== Isovaleryl-CoA dehydrogenase, mitochondrial (Ivd) in Mus musculus [Q9JHI5] (entries 1 to 259 of 518) ==

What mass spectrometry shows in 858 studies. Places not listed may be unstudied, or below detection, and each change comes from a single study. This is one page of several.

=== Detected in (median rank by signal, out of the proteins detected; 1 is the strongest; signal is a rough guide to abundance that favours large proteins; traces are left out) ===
kidney tubules; rank 50 of 6100 (2 studies, 39 to 60)
kidney; rank 120 of 4800 (28 studies, middle half 90 to 160)
subcutaneous white adipose tissue; rank 140 of 6100 (3 studies, 120 to 260)
splenic red pulp macrophages; rank 150 of 6400 (1 study)
gonadal adipose tissue; rank 150 of 6400 (1 study)
type II pneumocytes; rank 78 of 1600 (1 study)
right ventricle; rank 140 of 4800 (4 studies, 130 to 240)
right atrium; rank 150 of 5500 (2 studies, 140 to 160)
left ventricle; rank 140 of 4600 (7 studies, 81 to 260)
left atrium; rank 150 of 5300 (2 studies, 130 to 170)
subcutaneous adipose tissue; rank 180 of 6200 (2 studies, 100 to 250)
brown adipose tissue; rank 150 of 3800 (12 studies, middle half 140 to 210)
heart infarct border zone; rank 140 of 2900 (1 study)
heart; rank 160 of 3400 (38 studies, middle half 140 to 210)
adipose tissue; rank 220 of 6500 (1 study)
tendon; rank 170 of 3600 (1 study)
colon epithelium (Mus musculus with Citrobacter rodentium); rank 240 of 6300 (1 study)
visceral adipose tissue; rank 250 of 6300 (2 studies, 130 to 370)
hepatocytes; rank 190 of 3600 (6 studies, 100 to 830)
muscle-tendon junction; rank 190 of 3400 (1 study)
gastric epithelial cells; rank 220 of 4400 (1 study)
stomach; rank 310 of 7700 (3 studies, 300 to 1400)
heart left ventricle; rank 180 of 2500 (8 studies, middle half 100 to 290)
circle of Willis; rank 240 of 4000 (1 study)
kidney cortex; rank 160 of 1800 (1 study)
N9 microglia; rank 320 of 6300 (1 study)
pancreatic islets; rank 300 of 5500 (7 studies, 160 to 820)
liver; rank 280 of 4400 (98 studies, middle half 230 to 350)
cardiomyocytes; rank 170 of 1600 (4 studies, 110 to 200)
extensor digitorum longus muscle; rank 250 of 3400 (2 studies, 170 to 330)
submandibular gland; rank 270 of 3900 (1 study)
pancreas; rank 350 of 4800 (4 studies, 230 to 820)
KPK cells; rank 300 of 3700 (1 study)
soleus muscle; rank 300 of 3500 (8 studies, middle half 260 to 360)
Y1 cells; rank 290 of 3400 (1 study)
muscle; rank 300 of 3500 (3 studies, 220 to 310)
diaphragm; rank 410 of 6100 (1 study)
skeletal muscle; rank 300 of 3200 (17 studies, middle half 280 to 340)
thoracic aorta; rank 350 of 4400 (2 studies, 280 to 420)
sublingual gland; rank 330 of 3900 (1 study)
lacrimal gland; rank 220 of 1500 (1 study)
glomeruli; rank 580 of 9700 (1 study)
KP-1 cells; rank 360 of 3600 (1 study)
cortical cultures; rank 400 of 4200 (1 study)
glomerulus; rank 410 of 4200 (5 studies, 290 to 1800)
epididymal white adipose tissue; rank 440 of 4800 (5 studies, 220 to 940)
cortical cultures (Mus musculus with Human alphaherpesvirus 1); rank 420 of 4100 (1 study)
large intestine; rank 560 of 7300 (1 study)
gastrocnemius muscle; rank 340 of 2700 (7 studies, 180 to 570)
mesangial cells; rank 390 of 3500 (1 study)
primary hepatocytes; rank 470 of 4900 (2 studies, 330 to 600)
bone marrow-derived dendritic cells (Mus musculus with Murine coronavirus); rank 340 of 2600 (1 study)
colon epithelial cells; rank 530 of 5800 (4 studies, 320 to 900)
ventral tegmental area; rank 400 of 3200 (1 study)
testis; rank 510 of 5200 (9 studies, middle half 390 to 680)
triceps brachii muscle; rank 320 of 2000 (1 study)
flexor digitorum brevis muscle; rank 300 of 1700 (1 study)
gonadal white adipose tissue; rank 250 of 1000 (1 study)
brain endothelial cells; rank 500 of 4300 (5 studies, 170 to 1300)
kidney glomerulus; rank 720 of 8800 (1 study)
MIN6 cells; rank 590 of 5600 (2 studies, 410 to 770)
LLC cells; rank 600 of 5500 (1 study)
aorta; rank 430 of 2800 (6 studies, 330 to 580)
spleen B cells; rank 640 of 5900 (2 studies, 620 to 650)
hepatoma cells; rank 770 of 8600 (1 study)
gonadal white adipocytes; rank 740 of 7600 (1 study)
B16 cells; rank 650 of 5600 (1 study)
cortical thymic epithelial cells; rank 480 of 2900 (1 study)
LM3 cells; rank 670 of 5800 (1 study)
ovary; rank 740 of 6900 (2 studies, 480 to 990)
olfactory bulb; rank 540 of 3600 (3 studies, 270 to 800)
peritoneal macrophages; rank 760 of 6800 (1 study)
peritoneal mast cells; rank 640 of 4700 (1 study)
tibialis anterior muscle; rank 410 of 1900 (4 studies, 280 to 610)
T cells; rank 670 of 5100 (4 studies, 400 to 2700)
intestinal epithelial cells; rank 810 of 7300 (1 study)
quadriceps muscle; rank 530 of 3100 (3 studies, 300 to 680)
pancreatic beta cells; rank 500 of 2700 (2 studies, 220 to 770)
Purkinje cells; rank 500 of 2600 (1 study)
colon crypt stem cells; rank 390 of 1600 (1 study)
back skin dermis; rank 420 of 1900 (1 study)
marginal zone B cells; rank 700 of 4900 (1 study)
kidney (Mus musculus with Mouse kidney parvovirus); rank 460 of 2100 (1 study)
thalamus; rank 720 of 5200 (2 studies, 670 to 770)
splenic marginal zone B cells; rank 700 of 4900 (1 study)
ear dermis; rank 450 of 2000 (1 study)
intestinal crypts; rank 650 of 4100 (1 study)
alveolar type 2 cells; rank 630 of 3700 (1 study)
forebrain; rank 700 of 4700 (2 studies, 540 to 870)
inhibitory forebrain neurons; rank 630 of 3800 (1 study)
B cells; rank 810 of 6000 (3 studies, 340 to 1400)
colon absorptive progenitor cells; rank 420 of 1600 (1 study)
seminal vesicle; rank 250 of 560 (1 study)
cardiac outflow tract; rank 830 of 6200 (1 study)
abscess interface (Mus musculus with Staphylococcus aureus); rank 500 of 2200 (1 study)
colon enterocytes; rank 410 of 1500 (1 study)
peritoneal exudate cells; rank 730 of 4700 (1 study)
cancer-associated fibroblasts; rank 790 of 5500 (1 study)
CD4+ T cells; rank 870 of 6600 (8 studies, middle half 740 to 1700)
lung; rank 760 of 5000 (22 studies, middle half 540 to 1100)
jejunum; rank 730 of 4500 (4 studies, 550 to 2500)
cortical astrocytes; rank 670 of 3900 (2 studies, 580 to 760)
naive CD8+ T cells; rank 740 of 4700 (2 studies, 650 to 840)
cerebral microvessels; rank 520 of 2300 (1 study)
hippocampus; rank 710 of 4200 (45 studies, middle half 560 to 870)
BV-2 cells; rank 870 of 6000 (5 studies, 600 to 4200)
forebrain excitatory neurons; rank 760 of 4700 (1 study)
suprachiasmatic nucleus; rank 430 of 1500 (1 study)
cerebellum; rank 680 of 3600 (11 studies, middle half 640 to 930)
dorsal root ganglion macrophages; rank 490 of 1900 (1 study)
spleen; rank 960 of 7000 (10 studies, middle half 790 to 1600)
spinal cord; rank 660 of 3300 (6 studies, 320 to 1100)
reprogrammed hepatocytes; rank 710 of 3800 (1 study)
skeletal muscle fibers; rank 480 of 1700 (2 studies, 140 to 820)
spinal cord macrophages; rank 1100 of 8400 (1 study)
midbrain; rank 850 of 5100 (1 study)
thymus; rank 1100 of 7800 (3 studies, 770 to 2000)
cecum; rank 780 of 4200 (1 study)
small intestine epithelium; rank 780 of 4200 (2 studies, 700 to 870)
microglia; rank 900 of 5600 (10 studies, middle half 730 to 990)
bone marrow-derived dendritic cells; rank 650 of 2900 (2 studies, 300 to 990)
cortical GFP-negative cells; rank 760 of 3900 (2 studies, 570 to 940)
colon secretory progenitor cells; rank 410 of 1100 (1 study)
sperm; rank 790 of 4200 (3 studies, 440 to 1200)
bone marrow pro/pre-B cells; rank 790 of 4200 (1 study)
prefrontal cortex; rank 920 of 5600 (4 studies, 710 to 1100)
cochlea; rank 440 of 1300 (1 study)
sciatic nerve; rank 990 of 6400 (5 studies, 500 to 1700)
proximal colon; rank 970 of 5900 (1 study)
cortex; rank 730 of 3400 (4 studies, 380 to 1000)
mIMCD-3 cells; rank 900 of 5100 (2 studies, 760 to 1000)
MEF cells; rank 910 of 5100 (1 study)
neural stem cells; rank 810 of 4000 (3 studies, 780 to 1000)
GT1-7 cells; rank 780 of 3700 (1 study)
preosteoclasts; rank 950 of 5600 (1 study)
hippocampal neurons; rank 1100 of 7300 (2 studies, 940 to 1300)
hypothalamus; rank 810 of 3900 (9 studies, middle half 520 to 840)
BMA3.1A7 cells; rank 970 of 5500 (1 study)
dentate gyrus granule cell layer; rank 800 of 3700 (1 study)
lymph node T cells; rank 1100 of 7000 (1 study)
mixed forebrain culture; rank 760 of 3300 (1 study)
trachea; rank 480 of 1300 (1 study)
preMegE bone marrow progenitors; rank 870 of 4200 (1 study)
prostate; rank 760 of 3100 (2 studies, 710 to 800)
distal colon; rank 1100 of 6000 (1 study)
corpus callosum; rank 980 of 5100 (2 studies, 460 to 1500)
skin fibroblasts; rank 1000 of 5400 (1 study)
striatum; rank 990 of 5100 (9 studies, middle half 930 to 1100)
B16-F10 cells; rank 1200 of 7400 (1 study)
primary neurons; rank 990 of 5000 (2 studies, 540 to 1400)
embryo head; rank 1200 of 7400 (1 study)
MII oocytes; rank 1000 of 5200 (3 studies, 750 to 1000)
colon tuft cells; rank 410 of 830 (1 study)
brain; rank 960 of 4400 (44 studies, middle half 730 to 1200)
hippocampal CA pyramidal cell layer; rank 880 of 3800 (1 study)
kidney abscess (Mus musculus with Staphylococcus aureus); rank 660 of 2100 (1 study)
embryonic cerebral cortex; rank 1100 of 6200 (2 studies, 950 to 1300)
ML-1 cells; rank 1200 of 7000 (1 study)
frontal cortex; rank 1100 of 5400 (2 studies)
cerebral cortex; rank 990 of 4500 (15 studies, middle half 770 to 1200)
aortic arch; rank 650 of 1900 (2 studies, 610 to 690)
lung adenocarcinoma cells; rank 1100 of 5500 (1 study)
cultured hippocampal neurons; rank 990 of 4400 (1 study)
Hoxb8-derived macrophages; rank 1100 of 5100 (2 studies, 930 to 1200)
muscle stem cells; rank 1100 of 5900 (2 studies, 290 to 2000)
cortical neurons; rank 1000 of 4900 (9 studies, middle half 790 to 1200)
late 2-cell embryo; rank 1100 of 5200 (2 studies, 950 to 1200)
blood progenitor cells; rank 1400 of 8300 (1 study)
dorsal root ganglion; rank 1300 of 7900 (3 studies, 270 to 1400)
medial forebrain bundle; rank 590 of 1500 (1 study)
Paneth cells (Mus musculus with Salmonella enterica); rank 1000 of 4600 (1 study)
ventral mesencephalon; rank 580 of 1500 (1 study)
bEnd.3 cells; rank 1100 of 5300 (2 studies, 1100 to 1200)
astrocytes; rank 1300 of 6800 (2 studies, 230 to 2300)
activated B cells; rank 1400 of 7800 (2 studies, 1200 to 1500)
Hoxb8-FL cells; rank 800 of 2600 (1 study)
posterior presomitic mesoderm; rank 1400 of 7400 (1 study)
anterior presomitic mesoderm; rank 1400 of 7500 (1 study)
full-grown oocytes; rank 900 of 3200 (2 studies, 880 to 920)
lineage-negative bone marrow cells; rank 1000 of 4000 (1 study)
small cell lung cancer cells; rank 1200 of 5700 (1 study)
fetal liver HSPCs; rank 990 of 3800 (1 study)
lymph node fibroblastic reticular cells; rank 850 of 2800 (1 study)
neural retina; rank 1300 of 6200 (2 studies, 880 to 1700)
pancreatic epithelial cells; rank 1200 of 5400 (1 study)
lung tumor; rank 1100 of 5000 (2 studies, 500 to 1800)
blastocyst; rank 1100 of 4300 (4 studies, 1000 to 1300)
preCFU-E bone marrow progenitors; rank 1100 of 4400 (1 study)
cortico-hippocampal neurons; rank 1000 of 3800 (1 study)
hematopoietic progenitor cells; rank 1300 of 6600 (1 study)
spleen T cells; rank 940 of 3300 (1 study)
bone marrow; rank 1100 of 4400 (4 studies, 470 to 1800)
germinal vesicle oocytes; rank 1000 of 3800 (2 studies, 920 to 1100)
macrophages; rank 1200 of 5500 (2 studies, 830 to 1600)
mini-oocytes; rank 1300 of 6000 (1 study)
NIH-3T3 cells; rank 1100 of 4600 (8 studies, middle half 820 to 1300)
somites; rank 1400 of 7500 (1 study)
spinal cord neural stem cells; rank 1200 of 5400 (1 study)
intestine; rank 1300 of 6000 (4 studies, 260 to 4100)
tenocytes; rank 1300 of 6200 (1 study)
late 1-cell embryo; rank 1200 of 5200 (2 studies, 1000 to 1400)
podocytes; rank 1300 of 5500 (2 studies, 760 to 1800)
8-cell embryo; rank 740 of 1900 (4 studies, 640 to 930)
1-cell embryo; rank 760 of 2000 (2 studies, 690 to 830)
spinal cord stem cell cultures; rank 1200 of 4900 (1 study)
2-cell embryo; rank 730 of 1800 (2 studies, 630 to 840)
oocytes; rank 760 of 2000 (7 studies, 320 to 3300)
rectus femoris muscle; rank 880 of 2700 (1 study)
C2C12 myotubes; rank 1000 of 3700 (4 studies, 400 to 2100)
cortical neurons (Mus musculus with West Nile virus); rank 1200 of 4800 (1 study)
colon; rank 1000 of 3400 (11 studies, middle half 880 to 1200)
renal proximal tubule cells; rank 780 of 2000 (1 study)
lung fibroblasts; rank 1500 of 7100 (1 study)
Paneth cells; rank 1200 of 4600 (1 study)
ileum; rank 1100 of 3800 (2 studies, 500 to 1700)
nucleus accumbens; rank 730 of 1700 (4 studies, 600 to 960)
glomerular endothelial cells; rank 1100 of 4000 (1 study)
4-cell embryo; rank 820 of 2000 (3 studies, 580 to 850)
J774A.1 cells; rank 1400 of 5900 (1 study)
superior mesenteric artery; rank 900 of 2400 (1 study)
3T3-L1 adipocytes; rank 990 of 3000 (1 study)
oocytes and preimplantation embryos; rank 930 of 2600 (1 study)
NSC-34 cells; rank 1400 of 6300 (1 study)
AML12 cells; rank 1400 of 5800 (2 studies)
hippocampal slice culture; rank 770 of 1800 (1 study)
C2C12 cells; rank 1400 of 6100 (2 studies, 1300 to 1600)
colon (Mus musculus with Citrobacter rodentium); rank 1300 of 4700 (1 study)
naive CD4+ T cells; rank 1100 of 3500 (4 studies, 860 to 1800)
caudate putamen; rank 710 of 1500 (1 study)
activated splenocytes; rank 1300 of 5000 (1 study)
embryo; rank 1400 of 5400 (2 studies, 870 to 1900)
liver sinusoidal endothelial cells; rank 1500 of 6500 (1 study)
femur; rank 1500 of 6200 (1 study)
primary myoblasts; rank 1400 of 5000 (2 studies, 1200 to 1500)
pelvis; rank 1500 of 6100 (1 study)
tail tendon; rank 940 of 2300 (1 study)
Neuro-2a cells; rank 1600 of 6900 (3 studies, 1500 to 2100)
morula; rank 970 of 2400 (4 studies, 620 to 1000)
back skin; rank 1200 of 3600 (1 study)
immortalized macrophages; rank 1400 of 4900 (1 study)
brainstem; rank 1100 of 3300 (1 study)
calvaria; rank 1300 of 4600 (1 study)
intestinal organoids; rank 1400 of 4600 (3 studies, 1200 to 1400)
cornea; rank 670 of 1100 (1 study)
bone marrow monocytes; rank 1300 of 4100 (1 study)
hematopoietic stem cells; rank 800 of 1500 (3 studies, 780 to 2200)
AML cells; rank 1500 of 5600 (1 study)
fibroblasts; rank 1700 of 6400 (2 studies, 1100 to 2300)
middle cerebral artery; rank 690 of 1100 (1 study)
paw skin; rank 1700 of 6900 (2 studies, 1500 to 2000)
small intestine; rank 1600 of 6000 (2 studies, 1300 to 1900)
Pfa1 cells; rank 1300 of 4100 (1 study)
metaphase II oocytes; rank 860 of 1600 (1 study)
RAW264.7 cells; rank 1500 of 5100 (4 studies, 630 to 1800)
immortalized bone marrow-derived macrophages; rank 1400 of 4400 (5 studies, 900 to 2000)
pancreatic cancer organoids; rank 1500 of 5100 (1 study)
pulmonary artery smooth muscle cells; rank 1000 of 2200 (1 study)
neocortex; rank 1600 of 5100 (1 study)
bone marrow-derived macrophages; rank 1300 of 3600 (13 studies, middle half 1100 to 1800)